**Translation initiation factor IF-1 (infA) in Pseudomonas putida [P65117]**

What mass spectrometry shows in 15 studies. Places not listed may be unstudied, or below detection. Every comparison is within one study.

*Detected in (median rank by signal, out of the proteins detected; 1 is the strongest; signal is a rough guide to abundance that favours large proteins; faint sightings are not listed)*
cultured cells [#620 of 1900 (15 studies, middle half 400 to 750)]

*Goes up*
Pseudomonas putida KT2440 wild-type cells carrying plasmid pTE518 | 1 g/L isoprenol vs glucose | 3x (n=2)
Pseudomonas putida KT2440 wild-type cells carrying plasmid pTE518 | 2 g/L isoprenol vs glucose | 3.8x (n=2)

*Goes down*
Pseudomonas putida KT2440 wild-type strain cultures | acetate vs glucose as carbon source | 2.5x (n=3)
Pseudomonas putida KT2440 engineered strain 2595 | 48 h vs 8 h in deepwell plates | 1.7x (n=3)